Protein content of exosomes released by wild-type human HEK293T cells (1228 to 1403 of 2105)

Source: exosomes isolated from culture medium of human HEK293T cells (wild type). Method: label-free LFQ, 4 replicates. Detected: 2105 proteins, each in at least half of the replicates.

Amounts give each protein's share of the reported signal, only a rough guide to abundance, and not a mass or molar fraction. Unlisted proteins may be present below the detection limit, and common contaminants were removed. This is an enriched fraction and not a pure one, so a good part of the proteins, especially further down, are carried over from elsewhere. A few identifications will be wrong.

| rank | gene | protein | share (ppm) | seen in | annotated in |
| --- | --- | --- | --- | --- | --- |
| 1228 | TUBGCP3 | Gamma-tubulin complex component 3 | 40 | 4/4 | cytoplasm and cytoskeleton |
| 1229 | U2AF2 | Splicing factor U2AF 65 kDa subunit | 40 | 3/4 | nucleus |
| 1230 | PHACTR4 | Phosphatase and actin regulator 4 | 40 | 4/4 | cytoplasm and cell projection |
| 1231 | ALDH7A1 | Alpha-aminoadipic semialdehyde dehydrogenase | 40 | 4/4 | cytoplasm and cytosol |
| 1232 | KRAS | GTPase KRas | 40 | 4/4 | cell membrane and endomembrane system |
| 1233 | GOSR1 | Golgi SNAP receptor complex member 1 | 39 | 4/4 | Golgi |
| 1234 | SERINC5 | Serine incorporator 5 | 39 | 4/4 | cell membrane and cytoplasm |
| 1235 | SNX2 | Sorting nexin-2 | 39 | 4/4 | early endosome membrane and cell projection |
| 1236 | ADAM17 | Disintegrin and metalloproteinase domain-containing protein 17 | 39 | 4/4 | cell membrane |
| 1237 | STX3 | Syntaxin-3 | 39 | 4/4 | apical cell membrane and nucleus |
| 1238 | GOLM1 | Golgi membrane protein 1 | 39 | 4/4 | Golgi |
| 1239 | SLC4A7 | Sodium bicarbonate cotransporter 3 | 39 | 4/4 | basolateral cell membrane and apical cell membrane |
| 1240 | DPYSL5 | Dihydropyrimidinase-related protein 5 | 39 | 4/4 | cytoplasm |
| 1241 | C1R | Complement C1r subcomponent | 39 | 4/4 | secreted and cell surface |
| 1242 | EBNA1BP2 | Probable rRNA-processing protein EBP2 | 39 | 4/4 | nucleus and nucleolus |
| 1243 | PSMD4 | 26S proteasome non-ATPase regulatory subunit 4 | 39 | 4/4 |  |
| 1244 | YKT6 | Synaptobrevin homolog YKT6 | 39 | 4/4 | cytoplasm and cytosol |
| 1245 | CSNK1A1/CSNK1A1L | Casein kinase I isoform alpha | 39 | 4/4 | cytoplasm and cytoskeleton |
| 1246 | BAG2 | BAG family molecular chaperone regulator 2 | 38 | 4/4 |  |
| 1247 | MMS19 | MMS19 nucleotide excision repair protein homolog | 38 | 4/4 | nucleus and cytoplasm |
| 1248 | GSPT1/GSPT2 | Eukaryotic peptide chain release factor GTP-binding subunit ERF3A | 38 | 4/4 |  |
| 1249 | CTSV | Cathepsin L2 | 38 | 4/4 | lysosome |
| 1250 | GMPPA | Mannose-1-phosphate guanylyltransferase regulatory subunit alpha | 38 | 4/4 | cytoplasm |
| 1251 | MTPN | Myotrophin | 38 | 4/4 | cytoplasm and nucleus |
| 1252 | ALDH1A2 | Retinal dehydrogenase 2 | 38 | 4/4 | cytoplasm |
| 1253 | AP1G1 | AP-1 complex subunit gamma-1 | 38 | 4/4 | Golgi and cytoplasmic vesicle |
| 1254 | DNAJB1 | DnaJ homolog subfamily B member 1 | 38 | 4/4 | cytoplasm and nucleus |
| 1255 | MRE11 | Double-strand break repair protein MRE11 | 38 | 4/4 | nucleus and chromosome |
| 1256 | ROR2 | Tyrosine-protein kinase transmembrane receptor ROR2 | 38 | 4/4 | cell membrane |
| 1257 | ATP7B | Copper-transporting ATPase 2 | 38 | 4/4 | Golgi and late endosome |
| 1258 | NTPCR | Cancer-related nucleoside-triphosphatase | 38 | 3/4 |  |
| 1259 | RAB5B | Ras-related protein Rab-5B | 38 | 3/4 | cell membrane and early endosome membrane |
| 1260 | CAB39 | Calcium-binding protein 39 | 38 | 4/4 | cytoplasm |
| 1261 | RFTN1 | Raftlin | 38 | 4/4 | cell membrane and cytoplasm |
| 1262 | ZC3HAV1L | Zinc finger CCCH-type antiviral protein 1-like | 38 | 4/4 |  |
| 1263 | TTYH2 | Protein tweety homolog 2 | 37 | 4/4 | cell membrane |
| 1264 | COPS3 | COP9 signalosome complex subunit 3 | 37 | 4/4 | cytoplasm and nucleus |
| 1265 | TTC7B | Tetratricopeptide repeat protein 7B | 37 | 4/4 | cytoplasm and cytosol |
| 1266 | KLC1 | Kinesin light chain 1 | 37 | 4/4 | cell projection and growth cone |
| 1267 | BCCIP | BRCA2 and CDKN1A-interacting protein | 37 | 3/4 | nucleus and cytoplasm |
| 1268 | EIF4H | Eukaryotic translation initiation factor 4H | 37 | 4/4 | cytoplasm and perinuclear region |
| 1269 | HLA-C | HLA class I histocompatibility antigen, C alpha chain | 37 | 4/4 | cell membrane and endoplasmic reticulum |
| 1270 | SLC19A2 | Thiamine transporter 1 | 37 | 3/4 | cell membrane |
| 1271 | CHID1 | Chitinase domain-containing protein 1 | 37 | 4/4 | secreted and lysosome |
| 1272 | TFG | Protein TFG | 37 | 4/4 | endoplasmic reticulum |
| 1273 | UBE2V2 | Ubiquitin-conjugating enzyme E2 variant 2 | 37 | 4/4 |  |
| 1274 | ATP2C1 | Calcium-transporting ATPase type 2C member 1 | 37 | 4/4 | Golgi |
| 1275 | ARPC1B | Actin-related protein 2/3 complex subunit 1B | 37 | 4/4 | cytoplasm and cytoskeleton |
| 1276 | MSH6 | DNA mismatch repair protein Msh6 | 37 | 4/4 | nucleus and chromosome |
| 1277 | TGOLN2 | Trans-Golgi network integral membrane protein 2 | 37 | 4/4 | cell membrane and Golgi |
| 1278 | ZW10 | Centromere/kinetochore protein zw10 homolog | 36 | 4/4 | cytoplasm and endoplasmic reticulum |
| 1279 | LDLR | Low-density lipoprotein receptor | 36 | 4/4 | cell membrane and membrane |
| 1280 | KCTD12 | BTB/POZ domain-containing protein KCTD12 | 36 | 4/4 | presynaptic cell membrane and postsynaptic cell membrane |
| 1281 | ECPAS | Proteasome adapter and scaffold protein ECM29 | 36 | 4/4 | endoplasmic reticulum and endosome |
| 1282 | DDAH2 | Putative hydrolase DDAH2 | 36 | 4/4 | cytoplasm and mitochondrion |
| 1283 | HP1BP3 | Heterochromatin protein 1-binding protein 3 | 36 | 4/4 | nucleus and chromosome |
| 1284 | SDHA | Succinate dehydrogenase [ubiquinone] flavoprotein subunit, mitochondrial | 36 | 4/4 | mitochondrion |
| 1285 | PIK3C2A | Phosphatidylinositol 4-phosphate 3-kinase C2 domain-containing subunit alpha | 36 | 4/4 | cell membrane and cytoplasmic vesicle |
| 1286 | ATXN2L | Ataxin-2-like protein | 36 | 4/4 | membrane and cytoplasm |
| 1287 | PGM1 | Phosphoglucomutase-1 | 36 | 4/4 | cytoplasm |
| 1288 | TXNDC17 | Thioredoxin domain-containing protein 17 | 36 | 4/4 | cytoplasm |
| 1289 | SRRM1 | Serine/arginine repetitive matrix protein 1 | 36 | 4/4 | nucleus |
| 1290 | MEGF8 | Multiple epidermal growth factor-like domains protein 8 | 36 | 4/4 | membrane |
| 1291 | CTH | Cystathionine gamma-lyase | 36 | 3/4 | cytoplasm |
| 1292 | DAGLB | Diacylglycerol lipase-beta | 35 | 3/4 | cell membrane |
| 1293 | POLR1A | DNA-directed RNA polymerase I subunit RPA1 | 35 | 4/4 | nucleus and nucleolus |
| 1294 | CHMP6 | Charged multivesicular body protein 6 | 35 | 4/4 | endomembrane system and endosome membrane |
| 1295 | CACHD1 | VWFA and cache domain-containing protein 1 | 35 | 4/4 | membrane |
| 1296 | SLC12A4 | Solute carrier family 12 member 4 | 35 | 4/4 | cell membrane |
| 1297 | RPS27L | Ribosomal protein eS27-like | 35 | 4/4 |  |
| 1298 | PCSK5 | Proprotein convertase subtilisin/kexin type 5 | 35 | 4/4 | secreted and endomembrane system |
| 1299 | SFT2D2 | Vesicle transport protein SFT2B | 35 | 3/4 | membrane |
| 1300 | TMEM87A | Transmembrane protein 87A | 35 | 4/4 | cell membrane and Golgi |
| 1301 | FTSJ1 | tRNA (cytidine(32)/guanosine(34)-2'-O)-methyltransferase | 35 | 4/4 | cytoplasm and nucleus |
| 1302 | CAT | Catalase | 35 | 4/4 | peroxisome |
| 1303 | TPT1 | Translationally-controlled tumor protein | 35 | 3/4 | cytoplasm |
| 1304 | PITPNB | Phosphatidylinositol transfer protein beta isoform | 35 | 4/4 | Golgi and endoplasmic reticulum |
| 1305 | NOL9 | Polynucleotide 5'-hydroxyl-kinase NOL9 | 35 | 4/4 | nucleus and nucleolus |
| 1306 | VPS25 | Vacuolar protein-sorting-associated protein 25 | 35 | 3/4 | cytoplasm and endosome membrane |
| 1307 | TAX1BP1 | Tax1-binding protein 1 | 35 | 4/4 | cytoplasm and mitochondrion |
| 1308 | MAPRE1 | Microtubule-associated protein RP/EB family member 1 | 35 | 4/4 | cytoplasm and cytoskeleton |
| 1309 | GPRC5C | G-protein coupled receptor family C group 5 member C | 34 | 4/4 | cell membrane and cytoplasmic vesicle membrane |
| 1310 | CSNK2B | Casein kinase II subunit beta | 34 | 4/4 | nucleus |
| 1311 | RFC3 | Replication factor C subunit 3 | 34 | 4/4 | nucleus |
| 1312 | GALNT1 | Polypeptide N-acetylgalactosaminyltransferase 1 | 34 | 4/4 | Golgi and secreted |
| 1313 | THRAP3 | Thyroid hormone receptor-associated protein 3 | 34 | 4/4 | nucleus and nucleoplasm |
| 1314 | LTBP4 | Latent-transforming growth factor beta-binding protein 4 | 34 | 4/4 | secreted and extracellular space |
| 1315 | PAG1 | Phosphoprotein associated with glycosphingolipid-enriched microdomains 1 | 34 | 4/4 | cell membrane |
| 1316 | LNPEP | Leucyl-cystinyl aminopeptidase | 34 | 4/4 | cell membrane and secreted |
| 1317 | CORO7 | Coronin-7 | 34 | 4/4 | Golgi and cytoplasmic vesicle |
| 1318 | NEO1 | Neogenin | 34 | 4/4 | cell membrane |
| 1319 | PGRMC1 | Membrane-associated progesterone receptor component 1 | 34 | 4/4 | microsome membrane and smooth endoplasmic reticulum membrane |
| 1320 | SMC3 | Structural maintenance of chromosomes protein 3 | 34 | 4/4 | nucleus and chromosome |
| 1321 | CAPN1 | Calpain-1 catalytic subunit | 34 | 4/4 | cytoplasm and cell membrane |
| 1322 | XRN2 | 5'-3' exoribonuclease 2 | 34 | 4/4 | nucleus and nucleolus |
| 1323 | LTA4H | Leukotriene A-4 hydrolase | 34 | 4/4 | cytoplasm |
| 1324 | COL5A1 | Collagen alpha-1(V) chain | 33 | 3/4 | secreted and extracellular space |
| 1325 | RNH1 | Ribonuclease inhibitor | 33 | 4/4 | cytoplasm and nucleus |
| 1326 | SAR1A | Small COPII coat GTPase SAR1A | 33 | 4/4 | endoplasmic reticulum and Golgi |
| 1327 | EFNB3 | Ephrin-B3 | 33 | 4/4 | membrane |
| 1328 | HNRNPAB | Heterogeneous nuclear ribonucleoprotein A/B | 33 | 3/4 | nucleus and cytoplasm |
| 1329 | PAF1 | RNA polymerase II-associated factor 1 homolog | 33 | 4/4 | nucleus |
| 1330 | NCBP1 | Nuclear cap-binding protein subunit 1 | 33 | 4/4 | nucleus and cytoplasm |
| 1331 | COL6A2 | Collagen alpha-2(VI) chain | 33 | 4/4 | secreted and extracellular space |
| 1332 | NSDHL | Sterol-4-alpha-carboxylate 3-dehydrogenase, decarboxylating | 33 | 4/4 | endoplasmic reticulum and lipid droplet |
| 1333 | COLGALT1 | Procollagen galactosyltransferase 1 | 33 | 4/4 | endoplasmic reticulum |
| 1334 | NAMPT | Nicotinamide phosphoribosyltransferase | 33 | 4/4 | nucleus and cytoplasm |
| 1335 | WDR33 | pre-mRNA 3' end processing protein WDR33 | 33 | 4/4 | nucleus |
| 1336 | NUP205 | Nuclear pore complex protein Nup205 | 32 | 4/4 | nucleus and nuclear pore complex |
| 1337 | TP53RK | EKC/KEOPS complex subunit TP53RK | 32 | 4/4 | cytoplasm and nucleus |
| 1338 | EXT1 | Exostosin-1 | 32 | 4/4 | Golgi and endoplasmic reticulum |
| 1339 | IPO8 | Importin-8 | 32 | 4/4 | cytoplasm and nucleus |
| 1340 | NUDC | Nuclear migration protein nudC | 32 | 4/4 | cytoplasm and cytoskeleton |
| 1341 | GPX3 | Glutathione peroxidase 3 | 32 | 4/4 | secreted |
| 1342 | TPM3 | Tropomyosin alpha-3 chain | 32 | 4/4 | cytoplasm and cytoskeleton |
| 1343 | HARS1 | Histidine--tRNA ligase, cytoplasmic | 32 | 3/4 | cytoplasm |
| 1344 | EGFL7 | Epidermal growth factor-like protein 7 | 32 | 4/4 | secreted and extracellular space |
| 1345 | OSGEP | tRNA N6-adenosine threonylcarbamoyltransferase | 32 | 4/4 | cytoplasm and nucleus |
| 1346 | CUL4B | Cullin-4B | 32 | 4/4 | cytoplasm and nucleus |
| 1347 | CSNK1E | Casein kinase I isoform epsilon | 32 | 4/4 | cytoplasm and nucleus |
| 1348 | AKAP12 | A-kinase anchor protein 12 | 32 | 4/4 | cytoplasm and cell cortex |
| 1349 | ATP6V0A2 | V-type proton ATPase 116 kDa subunit a 2 | 32 | 4/4 | cell membrane and endosome membrane |
| 1350 | TMEM237 | Transmembrane protein 237 | 31 | 4/4 | membrane and cell projection |
| 1351 | SPTBN1 | Spectrin beta chain, non-erythrocytic 1 | 31 | 4/4 | cytoplasm and cytoskeleton |
| 1352 | B4GAT1 | Beta-1,4-glucuronyltransferase 1 | 31 | 4/4 | Golgi |
| 1353 | FAS | Tumor necrosis factor receptor superfamily member 6 | 31 | 4/4 | cell membrane and membrane raft |
| 1354 | RO60 | RNA-binding protein RO60 | 31 | 4/4 | cytoplasm |
| 1355 | PIN1 | Peptidyl-prolyl cis-trans isomerase NIMA-interacting 1 | 31 | 3/4 | nucleus and cytoplasm |
| 1356 | RFC2 | Replication factor C subunit 2 | 31 | 3/4 | nucleus |
| 1357 | SLC4A2 | Anion exchange protein 2 | 31 | 4/4 | apical cell membrane and basolateral cell membrane |
| 1358 | TUBGCP6 | Gamma-tubulin complex component 6 | 31 | 4/4 | cytoplasm and cytoskeleton |
| 1359 | CHD4 | Chromodomain-helicase-DNA-binding protein 4 | 31 | 4/4 | nucleus and cytoplasm |
| 1360 | MICALL1 | MICAL-like protein 1 | 31 | 4/4 | recycling endosome membrane and late endosome membrane |
| 1361 | CUL3 | Cullin-3 | 31 | 4/4 | nucleus and Golgi |
| 1362 | RPF2 | Ribosome production factor 2 homolog | 31 | 3/4 | nucleus and nucleolus |
| 1363 | NDRG3 | Protein NDRG3 | 31 | 4/4 |  |
| 1364 | GEMIN4 | Gem-associated protein 4 | 31 | 4/4 | cytoplasm and nucleus |
| 1365 | ARGLU1 | Arginine and glutamate-rich protein 1 | 30 | 4/4 | nucleus and chromosome |
| 1366 | OAT | Ornithine aminotransferase, mitochondrial | 30 | 4/4 | mitochondrion |
| 1367 | SF3B5 | Splicing factor 3B subunit 5 | 30 | 4/4 | nucleus |
| 1368 | CCNB1 | G2/mitotic-specific cyclin-B1 | 30 | 4/4 | cytoplasm and nucleus |
| 1369 | MFAP2 | Microfibrillar-associated protein 2 | 30 | 4/4 | secreted and extracellular space |
| 1370 | GLRX3 | Glutaredoxin-3 | 30 | 2/4 | cytoplasm and cytosol |
| 1371 | CDK9 | Cyclin-dependent kinase 9 | 30 | 4/4 | nucleus and cytoplasm |
| 1372 | CST3 | Cystatin-C | 30 | 3/4 | secreted |
| 1373 | PALM | Paralemmin-1 | 30 | 4/4 | cell membrane and cell projection |
| 1374 | RFC5 | Replication factor C subunit 5 | 30 | 3/4 | nucleus |
| 1375 | NUCB1 | Nucleobindin-1 | 30 | 4/4 | Golgi and cytoplasm |
| 1376 | SLC1A3 | Excitatory amino acid transporter 1 | 30 | 3/4 | cell membrane |
| 1377 | ENAH | Protein enabled homolog | 30 | 4/4 | cytoplasm and cytoskeleton |
| 1378 | CDC42BPA | Serine/threonine-protein kinase MRCK alpha | 30 | 4/4 | cytoplasm and cell projection |
| 1379 | SRSF4 | Serine/arginine-rich splicing factor 4 | 30 | 4/4 | nucleus |
| 1380 | PANK4 | 4'-phosphopantetheine phosphatase | 30 | 4/4 | cytoplasm |
| 1381 | MYO6 | Unconventional myosin-VI | 30 | 4/4 | Golgi and nucleus |
| 1382 | CAPN2 | Calpain-2 catalytic subunit | 30 | 4/4 | cytoplasm and cell membrane |
| 1383 | GABARAP | Gamma-aminobutyric acid receptor-associated protein | 29 | 3/4 | cytoplasmic vesicle and autophagosome membrane |
| 1384 | UBR5 | E3 ubiquitin-protein ligase UBR5 | 29 | 4/4 | nucleus and cytoplasm |
| 1385 | ABHD17B | Alpha/beta hydrolase domain-containing protein 17B | 29 | 3/4 | cell membrane and recycling endosome membrane |
| 1386 | VTI1A | Vesicle transport through interaction with t-SNAREs homolog 1A | 29 | 4/4 | cytoplasmic vesicle and Golgi |
| 1387 | WASF2 | Actin-binding protein WASF2 | 29 | 4/4 | cytoplasm and cytoskeleton |
| 1388 | KARS1 | Lysine--tRNA ligase | 29 | 4/4 | cytoplasm and cytosol |
| 1389 | SNX18 | Sorting nexin-18 | 29 | 3/4 | endomembrane system and endosome membrane |
| 1390 | NCAPD3 | Condensin-2 complex subunit D3 | 29 | 4/4 | nucleus |
| 1391 | PPIB | Peptidyl-prolyl cis-trans isomerase B | 29 | 4/4 | virion and endoplasmic reticulum |
| 1392 | LAMTOR5 | Ragulator complex protein LAMTOR5 | 29 | 2/4 | lysosome and cytoplasm |
| 1393 | TSPAN5 | Tetraspanin-5 | 29 | 3/4 | cell membrane |
| 1394 | NAA10 | N-alpha-acetyltransferase 10 | 29 | 4/4 | cytoplasm and nucleus |
| 1395 | EMB | Embigin | 29 | 4/4 | cell membrane and synapse |
| 1396 | DCAF1 | DDB1- and CUL4-associated factor 1 | 29 | 4/4 | cytoplasm and nucleus |
| 1397 | ELOC | Elongin-C | 29 | 4/4 | nucleus |
| 1398 | SLC26A6 | Solute carrier family 26 member 6 | 29 | 4/4 | cell membrane and apical cell membrane |
| 1399 | SRP72 | Signal recognition particle subunit SRP72 | 29 | 4/4 | cytoplasm and endoplasmic reticulum |
| 1400 | FSCN1 | Fascin | 29 | 4/4 | cytoplasm and cytosol |
| 1401 | PRP4K | Serine/threonine-protein kinase PRP4 homolog | 29 | 4/4 | nucleus and chromosome |
| 1402 | SACM1L | Phosphatidylinositol-3-phosphatase SAC1 | 28 | 4/4 | endoplasmic reticulum and Golgi |
| 1403 | ELP3 | Elongator complex protein 3 | 28 | 4/4 | cytoplasm and nucleus |